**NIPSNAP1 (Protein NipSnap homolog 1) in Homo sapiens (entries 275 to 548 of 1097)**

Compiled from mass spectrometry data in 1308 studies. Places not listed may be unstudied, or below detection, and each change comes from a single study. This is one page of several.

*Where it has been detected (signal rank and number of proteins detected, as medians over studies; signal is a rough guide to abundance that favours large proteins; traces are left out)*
imBMEP-A cells: no. 910 of 3500 (1 study)
SEM cells: no. 1400 of 8100 (1 study)
myocardium: no. 830 of 2800 (1 study)
U-87 MG cells: no. 1100 of 5200 (4 studies, 570 to 2300)
heart left ventricle: no. 1000 of 4300 (4 studies, 980 to 1100)
pancreatic neuroendocrine neoplasm: no. 1300 of 7000 (1 study)
U2OS cells: no. 1100 of 4800 (20 studies, middle half 840 to 1800)
leukemic stem/progenitor cells: no. 1400 of 7800 (1 study)
NCI-H23 cells: no. 1200 of 6100 (2 studies, 560 to 1900)
intervertebral disc (Homo sapiens with Mycobacterium tuberculosis): no. 590 of 1400 (1 study)
endothelial colony forming cells: no. 1500 of 8300 (1 study)
colorectal adenoma: no. 1200 of 5200 (2 studies, 720 to 1600)
neuroblastoma cells: no. 840 of 2700 (2 studies, 760 to 920)
SW1463 cells: no. 1500 of 8600 (1 study)
EBC-1 cells: no. 1400 of 7100 (1 study)
urothelial tumor cells: no. 980 of 3700 (1 study)
SF188 cells: no. 850 of 2800 (1 study)
OVSAHO cells: no. 1100 of 5000 (1 study)
NIH:OVCAR-3 cells: no. 1100 of 4900 (1 study)
thyroid: no. 730 of 2000 (2 studies, 600 to 860)
SQ20B cells: no. 920 of 3200 (1 study)
HD-MB03 cells: no. 1100 of 4300 (2 studies, 1000 to 1100)
UMRC-2 cells: no. 800 of 2400 (1 study)
pancreas: no. 1100 of 4500 (5 studies, 640 to 3000)
MD55A3 cells: no. 1400 of 7700 (1 study)
ovarian carcinoma: no. 1100 of 4400 (1 study)
epithelium overlying fibroblastic foci: no. 830 of 2500 (1 study)
SW620 cells: no. 1300 of 6500 (5 studies, 920 to 2800)
MIA PaCa-2 cells: no. 1200 of 5200 (12 studies, middle half 980 to 1900)
A549 cells (Homo sapiens with Human adenovirus C serotype 5): no. 1300 of 5600 (1 study)
HEK293T cells: no. 1200 of 5500 (42 studies, middle half 930 to 2000)
HAP1 cells: no. 1400 of 7000 (12 studies, middle half 930 to 1800)
HPAF-II cells: no. 1000 of 3800 (2 studies, 940 to 1100)
hepatic stellate cells: no. 1400 of 6400 (1 study)
Huh-7 Lunet cells: no. 880 of 2700 (1 study)
umbilical vein endothelial cells: no. 1300 of 5600 (4 studies, 1100 to 2000)
SCC-25 cells: no. 960 of 3300 (1 study)
iPSC-derived neural stem cells: no. 660 of 1500 (1 study)
bronchial epithelial cells (Homo sapiens with Severe acute respiratory syndrome coronavirus 2): no. 1200 of 5400 (1 study)
differentiated SH-SY5Y cells: no. 620 of 1300 (1 study)
iPSC-derived neural stem cells (Homo sapiens with Dengue virus): no. 660 of 1500 (1 study)
H1975 cells: no. 940 of 3000 (1 study)
MOLT-16 cells: no. 990 of 3400 (1 study)
cultured adipocytes: no. 1300 of 6000 (1 study)
urothelial tumoroids: no. 1100 of 3800 (1 study)
ascending colon: no. 820 of 2300 (1 study)
exocrine pancreas parenchyma: no. 860 of 2500 (1 study)
Caki-2 cells: no. 990 of 3300 (1 study)
SK-OV-3 cells: no. 1100 of 3900 (5 studies, 420 to 2100)
MO3.13 cells: no. 970 of 3200 (1 study)
92-1 cells: no. 940 of 2900 (1 study)
stem cell-derived islets: no. 1200 of 4700 (1 study)
lung: no. 1300 of 5300 (6 studies, 470 to 1500)
oocytes: no. 760 of 1900 (1 study)
SaOS-2 cells: no. 1300 of 5400 (2 studies, 1100 to 1500)
ALL-SIL cells: no. 1000 of 3300 (1 study)
bronchial epithelial cells (Homo sapiens with Severe acute respiratory syndrome-related coronavirus): no. 1300 of 5400 (1 study)
dental pulp stem cells: no. 1200 of 4400 (1 study)
honeycomb cyst airway: no. 1000 of 3500 (1 study)
UPMM3 cells: no. 990 of 3200 (1 study)
motor cortex: no. 970 of 3000 (1 study)
A549 cells (Homo sapiens with Severe acute respiratory syndrome coronavirus 2): no. 1100 of 4100 (4 studies, 880 to 2800)
differentiated neural progenitor cells: no. 1400 of 5900 (1 study)
UPMD2 cells: no. 990 of 3200 (1 study)
PC-3 cells: no. 1300 of 5800 (10 studies, middle half 1100 to 2000)
SK-HEP-1 cells: no. 1100 of 3600 (1 study)
GP2d cells: no. 1400 of 6200 (1 study)
AGS cells: no. 1300 of 5300 (3 studies, 900 to 2700)
interventricular septum: no. 1300 of 5400 (1 study)
JHOC-5 cells: no. 1500 of 6900 (2 studies, 480 to 2500)
iPSC-derived cardioids: no. 1200 of 4600 (1 study)
frontal lobe: no. 970 of 3000 (1 study)
embryoid bodies: no. 1500 of 7200 (1 study)
myospheres: no. 890 of 2500 (1 study)
astrocytes (Homo sapiens with Human immunodeficiency virus 1 with Severe acute respiratory syndrome coronavirus 2): no. 1300 of 5600 (1 study)
exocrine pancreas: no. 1400 of 5800 (2 studies, 1300 to 1500)
H4 cells: no. 1300 of 5100 (1 study)
RKO cells: no. 1300 of 5200 (9 studies, middle half 1100 to 2200)
T cells: no. 1100 of 3900 (6 studies, 500 to 1800)
left atrium: no. 1300 of 5300 (1 study)
A549-ACE2 cells: no. 1400 of 5700 (3 studies, 940 to 1400)
A549-ACE2 cells (Homo sapiens with Severe acute respiratory syndrome coronavirus 2): no. 1400 of 5700 (3 studies, 840 to 1500)
glioblastoma primary cells: no. 1000 of 3200 (1 study)
NUGC-4 cells: no. 880 of 2300 (1 study)
urinary bladder: no. 1200 of 4600 (1 study)
articular chondrocytes: no. 1500 of 7200 (1 study)
HPB-ALL cells: no. 1000 of 3200 (1 study)
colon organoids: no. 1100 of 3300 (3 studies, 650 to 1300)
astrocytes (Homo sapiens with Severe acute respiratory syndrome coronavirus 2): no. 1400 of 5600 (1 study)
HBLAK cells: no. 900 of 2400 (1 study)
HEK293 cells: no. 1400 of 5900 (46 studies, middle half 1100 to 1700)
epidermal keratinocytes: no. 1000 of 2900 (3 studies, 810 to 1800)
HK-2 cells (Homo sapiens with Severe acute respiratory syndrome coronavirus 2): no. 1200 of 4300 (1 study)
CD8+ T cells: no. 970 of 2800 (2 studies, 750 to 1200)
A2780 cells: no. 1400 of 6100 (4 studies, 780 to 2100)
T-REx-293 cells: no. 1700 of 8900 (1 study)
RD cells (Homo sapiens with Enterovirus A71): no. 940 of 2600 (1 study)
heart: no. 970 of 2800 (5 studies, 780 to 1200)
EGI-1 cells: no. 1400 of 5800 (1 study)
tonsil: no. 1100 of 3600 (2 studies)
meningioma: no. 870 of 2100 (1 study)
meninges: no. 980 of 2800 (2 studies, 450 to 1500)
B-ALL cells: no. 800 of 1800 (1 study)
coronary artery endothelial cells: no. 1200 of 3900 (4 studies, 500 to 1800)
A-498 cells: no. 1400 of 5300 (2 studies, 1200 to 1500)
retinal pigment epithelium: no. 1600 of 7100 (1 study)
internal thoracic artery endothelial cells: no. 1000 of 3000 (1 study)
AC16 cells: no. 1500 of 6500 (2 studies, 1000 to 2000)
peripheral blood leukemia cells: no. 1400 of 5600 (3 studies, 880 to 1500)
SCaBER cells: no. 1400 of 5400 (1 study)
esophagus: no. 1100 of 3400 (5 studies, 480 to 1700)
trophoblast stem cells: no. 1400 of 5200 (2 studies, 900 to 1800)
oral squamous cell carcinoma: no. 1300 of 4600 (1 study)
right atrial appendage: no. 1200 of 3900 (1 study)
OVCAR-8 cells: no. 1500 of 6300 (2 studies, 1400 to 1700)
gastric tumor tissue immune cells: no. 770 of 1600 (1 study)
metastatic pancreatic ductal adenocarcinoma tumor: no. 1600 of 7000 (1 study)
thoracic aorta: no. 1600 of 6800 (1 study)
skin-derived mast cells: no. 1200 of 4100 (1 study)
lymphoblastoid cells: no. 1200 of 3600 (2 studies, 1000 to 1300)
astrocytes: no. 1300 of 4800 (2 studies)
PEER cells: no. 1100 of 3400 (1 study)
conventional CD4+ T cells: no. 1100 of 3000 (1 study)
NB1 cells: no. 1800 of 8300 (2 studies, 910 to 2600)
LP-1 cells: no. 1700 of 8100 (1 study)
JSQ-3 cells: no. 1100 of 3300 (1 study)
DLD-1 cells: no. 1300 of 4200 (8 studies, middle half 1100 to 1500)
keratinocytes: no. 1200 of 4100 (6 studies, 600 to 1500)
Flp-In 293 cells: no. 1700 of 7700 (1 study)
293T cells (Homo sapiens with Severe acute respiratory syndrome coronavirus 2): no. 1700 of 7600 (1 study)
neuroepithelial stem cells: no. 1100 of 3200 (1 study)
SK-N-SH cells (Homo sapiens with Severe acute respiratory syndrome coronavirus 2): no. 1300 of 4600 (1 study)
alveolar type 2 epithelial cells: no. 1000 of 2600 (1 study)
KARPAS-45 cells: no. 1100 of 3400 (1 study)
ACHN cells: no. 1200 of 3400 (1 study)
regulatory T cells: no. 1100 of 3100 (1 study)
Expi293F cells: no. 1200 of 3400 (1 study)
293T cells: no. 1500 of 5400 (2 studies, 1300 to 1700)
intervertebral disc: no. 740 of 1400 (1 study)
MV4-11 cells: no. 1600 of 6700 (5 studies, 1400 to 3100)
acute myeloid leukemia cells: no. 1300 of 4300 (1 study)
colorectal tumor: no. 1200 of 3600 (4 studies, 700 to 1700)
HCT116 cells: no. 1500 of 5300 (33 studies, middle half 1100 to 1800)
KM12L4a cells: no. 1500 of 5600 (1 study)
TT cells: no. 1800 of 8100 (1 study)
SUP-T1 cells: no. 1100 of 2700 (2 studies, 800 to 1300)
DKFZ-BT40 cells: no. 1500 of 5600 (1 study)
Ramos cells: no. 1500 of 5500 (4 studies, 1000 to 1900)
H1299 cells: no. 1700 of 7300 (3 studies, 400 to 2300)
monocyte-derived mature dendritic cells (Homo sapiens with Human alphaherpesvirus 2): no. 1300 of 3900 (1 study)
podocytes: no. 1100 of 2700 (2 studies, 860 to 1200)
umbilical cord blood: no. 950 of 2200 (1 study)
DAOY cells: no. 1600 of 5900 (2 studies, 1400 to 1800)
lentoid bodies: no. 1900 of 8700 (1 study)
KM12C cells: no. 1700 of 6800 (1 study)
Kasumi-1 cells: no. 1400 of 4500 (3 studies, 1100 to 2100)
HaCaT cells: no. 1300 of 3900 (7 studies, 430 to 3400)
CD8+ CAR-T cells: no. 1600 of 6400 (1 study)
placenta: no. 920 of 2000 (2 studies, 840 to 1000)
RPE1 cells: no. 1300 of 3700 (4 studies, 640 to 2800)
peripheral blood mononuclear cells: no. 1600 of 6100 (4 studies, 670 to 1900)
NCI-H1975 cells: no. 1500 of 5500 (2 studies, 1000 to 2100)
OE33 cells: no. 1400 of 4600 (2 studies, 1000 to 1800)
colon mucosa: no. 1300 of 3700 (4 studies, 690 to 2000)
CD3+ T cells: no. 1200 of 3100 (1 study)
alveoli: no. 790 of 1400 (1 study)
bone marrow mesenchymal stem cells: no. 1300 of 4000 (3 studies, 470 to 2600)
LOUCY cells: no. 1300 of 3600 (1 study)
MCF10A cells: no. 1600 of 5600 (9 studies, middle half 1200 to 2600)
P12-ICHIKAWA cells: no. 1200 of 3300 (1 study)
melanoma: no. 1800 of 7300 (3 studies, 1600 to 2700)
1321N1 cells: no. 2200 of 11000 (1 study)
LN-18 cells: no. 1000 of 2300 (1 study)
H460 cells: no. 1500 of 4800 (2 studies, 1100 to 1900)
colon: no. 1400 of 4300 (8 studies, middle half 1100 to 1600)
pheochromocytoma cells: no. 1300 of 3600 (1 study)
bone marrow plasma cells: no. 1500 of 4900 (2 studies, 1000 to 2000)
osteosarcoma cells: no. 1800 of 7100 (1 study)
rectal cancer: no. 1400 of 4000 (1 study)
NALM-6 cells: no. 2000 of 8100 (1 study)
bronchial epithelial cells: no. 1500 of 4600 (2 studies, 1200 to 1700)
BT-549 cells: no. 1800 of 7000 (3 studies, 1100 to 2400)
bone marrow mesenchymal stromal cells: no. 1500 of 4800 (2 studies, 1100 to 1900)
MOLT-4 cells: no. 1600 of 5600 (2 studies, 1300 to 1900)
HSB-2 cells: no. 1300 of 3300 (1 study)
T24 cells: no. 1700 of 5700 (3 studies, 1500 to 2100)
endometrial stromal cells: no. 790 of 1300 (1 study)
VM-Cub-1 cells: no. 1100 of 2400 (1 study)
Ewing sarcoma xenograft tumors (Homo sapiens with Mus musculus): no. 1700 of 5600 (1 study)
osteoblasts: no. 1900 of 7100 (1 study)
CCRF-CEM cells: no. 1400 of 3600 (1 study)
2102Ep cells: no. 1300 of 3200 (1 study)
SKOV3-IP1 cells: no. 1800 of 6300 (1 study)
SK-MEL-239 cells: no. 1500 of 4700 (1 study)
small airway: no. 1200 of 2600 (1 study)
AC16 cells (Homo sapiens with Severe acute respiratory syndrome coronavirus 2): no. 1500 of 4400 (1 study)
RC-K8 cells: no. 2000 of 7800 (1 study)
AMO-1 cells: no. 1400 of 3900 (2 studies, 1400 to 1500)
NCI-H838 cells: no. 1300 of 3100 (1 study)
pericytes: no. 1800 of 6500 (1 study)
iPSC-derived neuronal cells: no. 2000 of 7600 (1 study)
MCF7-TR cells: no. 1300 of 3100 (1 study)
Ishikawa cells: no. 1700 of 5400 (2 studies, 860 to 2500)
IGROV1 cells: no. 1700 of 5200 (1 study)
iPSC-derived microglia: no. 1600 of 4800 (4 studies, 600 to 1900)
LM3 cells: no. 1700 of 5300 (1 study)
CaOV3 cells: no. 1600 of 5000 (1 study)
SU-DIPGXIII cells: no. 1200 of 2600 (1 study)
olfactory neuroepithelial cells: no. 1300 of 2900 (1 study)
Hs 578T cells: no. 1800 of 5800 (1 study)
MKN45 cells: no. 1200 of 2400 (1 study)
cholangiocytes: no. 2000 of 7500 (1 study)
OKF6/TERT1 cells: no. 1500 of 4100 (1 study)
NB4 cells: no. 1600 of 4900 (2 studies, 1100 to 2200)
synovial fibroblasts: no. 1800 of 6000 (1 study)
HPAC cells: no. 1200 of 2400 (3 studies, 980 to 2000)
LNCaP-abl cells: no. 1000 of 1900 (1 study)
brown adipocytes: no. 1300 of 3100 (1 study)
KMS-34 cells: no. 1600 of 4700 (1 study)
SW48 cells: no. 1400 of 3400 (1 study)
OMM2.5 cells: no. 1400 of 3400 (1 study)
HEL cells: no. 1800 of 5500 (1 study)
HGEK-16 gingival keratinocytes (Homo sapiens with Aggregatibacter aphrophilus with Aggregatibacter actinomycetemcomitans): no. 1400 of 3300 (1 study)
WI-38 cells: no. 1200 of 2500 (1 study)
cardiac fibroblasts: no. 1300 of 3200 (2 studies, 1200 to 1500)
THP-1 macrophages: no. 1700 of 4900 (5 studies, 1100 to 3000)
intrahepatic cholangiocarcinoma cell lines: no. 1200 of 2700 (1 study)
induced regulatory T cells: no. 1400 of 3500 (1 study)
breast: no. 1800 of 5900 (3 studies, 1200 to 2500)
HGEK-16 gingival keratinocytes (Homo sapiens with Aggregatibacter aphrophilus): no. 1400 of 3300 (1 study)
OCI-AML3 cells: no. 1600 of 4300 (3 studies, 1000 to 2100)
SW480 and SW620 cells: no. 1500 of 3700 (1 study)
KGN cells: no. 1500 of 4100 (3 studies, 1300 to 1600)
LGG275 astrocytoma cells: no. 1800 of 5300 (1 study)
left atrial appendage: no. 1100 of 2200 (1 study)
TEX cells: no. 2000 of 6800 (1 study)
pancreatic tumor: no. 2100 of 7600 (3 studies, 1600 to 2600)
RERF-LC-KJ cells: no. 1400 of 3300 (1 study)
NUGC cells: no. 1200 of 2200 (1 study)
H4 neuroglioma cells: no. 1400 of 3500 (1 study)
Panc-1 cells: no. 1900 of 6200 (6 studies, 720 to 2800)
meibomian gland carcinoma cells: no. 1500 of 3800 (1 study)
Capan-2 cells: no. 1200 of 2400 (3 studies, 840 to 1400)
SNU-423 cells: no. 2000 of 6600 (1 study)
cartilage chondrocytes: no. 1400 of 3100 (1 study)
iris: no. 1300 of 2800 (1 study)
macrophages: no. 1500 of 3600 (2 studies, 600 to 2300)
nasal mucosa: no. 1500 of 4000 (1 study)
HGEK-16 gingival keratinocytes (Homo sapiens with Aggregatibacter actinomycetemcomitans): no. 1400 of 3300 (1 study)
SNU-387 cells: no. 1900 of 6300 (2 studies, 1800 to 2100)
hTERT-BJ-5ta fibroblasts: no. 1200 of 2300 (1 study)
BT40 cells: no. 1700 of 4600 (1 study)
JeKo-1 cells: no. 1800 of 5500 (1 study)
foreskin fibroblasts: no. 1400 of 3000 (3 studies, 1100 to 3300)
placental villi (Homo sapiens with Zika virus): no. 1400 of 3200 (1 study)
MEG-01 cells: no. 2100 of 7300 (2 studies, 1300 to 2900)
prostate: no. 1200 of 2500 (3 studies, 1100 to 1600)
placental villi: no. 1400 of 3200 (1 study)
DU145 cells: no. 2000 of 6200 (2 studies, 1800 to 2100)
ReN-derived astrocytes: no. 1200 of 2300 (1 study)
microglia: no. 2100 of 7200 (1 study)
aortic smooth muscle cells: no. 1800 of 5300 (1 study)
A549 cells (Homo sapiens with Simian adenovirus Y25 with Severe acute respiratory syndrome coronavirus 2): no. 2000 of 6400 (1 study)
HT-1080 cells: no. 2000 of 6600 (4 studies, 1700 to 3300)
A673 cells: no. 1900 of 5900 (2 studies, 1800 to 2100)
cancer-associated fibroblasts: no. 2100 of 6700 (2 studies, 1700 to 2400)
MRC-5 cells: no. 1900 of 5900 (1 study)
myotubes: no. 1300 of 2500 (3 studies, 1200 to 1300)
bone marrow stromal cells: no. 1000 of 1600 (1 study)
glioblastoma cells: no. 1500 of 3600 (7 studies, 320 to 2600)
mesenchymal stem cells: no. 1800 of 4800 (4 studies, 740 to 3700)
THP-1 cells: no. 1900 of 5600 (12 studies, middle half 1300 to 2100)
lymph node: no. 1200 of 2000 (1 study)
HGEK-16 gingival keratinocytes: no. 1400 of 3100 (1 study)